## ZEAMMB73_Zm00001d012518 – 2_3-bisphosphoglycerate-independent phosphoglycerate mutase, Zea mays

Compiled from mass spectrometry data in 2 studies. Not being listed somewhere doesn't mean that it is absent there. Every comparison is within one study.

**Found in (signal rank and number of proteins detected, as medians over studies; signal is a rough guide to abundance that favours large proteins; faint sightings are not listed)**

embryo: rank 330 of 1700 (1 study)
callus: rank 400 of 1400 (1 study)
root: rank 500 of 2200 (1 study)

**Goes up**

callus induced in culture from mature zygotic embryos of maize Tuxpeño VS-535 vs mature zygotic embryos of maize Tuxpeño VS-535 | callus induced from mature embryo (one month) vs mature embryo | 2.1-fold (n=3)

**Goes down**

mature zygotic embryos of maize Tuxpeño VS-535 vs immature zygotic embryos of maize Tuxpeño VS-535 | mature embryo vs immature embryo | 2-fold (n=3)